Title: Plasmodium falciparum PF3D7_0210900, Uncharacterized protein [O96191]

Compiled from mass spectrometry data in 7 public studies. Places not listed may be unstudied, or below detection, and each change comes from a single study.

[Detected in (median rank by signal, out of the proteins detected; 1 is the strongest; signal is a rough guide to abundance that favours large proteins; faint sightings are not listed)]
gametocytes  #280 of 4300 (1 study)
cultured cells (Plasmodium falciparum with Homo sapiens)  #330 of 2500 (1 study)
cultured cells  #580 of 3800 (2 studies, 480 to 680)
asexual blood stage (Plasmodium falciparum with Homo sapiens)  #790 of 5900 (1 study)
stage V gametocytes  #760 of 2300 (1 study)

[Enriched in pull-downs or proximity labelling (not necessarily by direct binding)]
GFP-trap pull-downs from nuclear extract of mixed-stage asexual Plasmodium falciparum 3D7 parasites; PF3D7_1451200-GFP pull-down vs control beads: 2.1× (n=4)
streptavidin pull-downs from Plasmodium falciparum PfPhIL1-BirA-GFP blood-stage parasites vs streptavidin pull-downs from Plasmodium falciparum 3D7 blood-stage parasites; PhIL1-BirA-GFP with biotin vs wild-type 3D7 with biotin: 2.6× (n=2)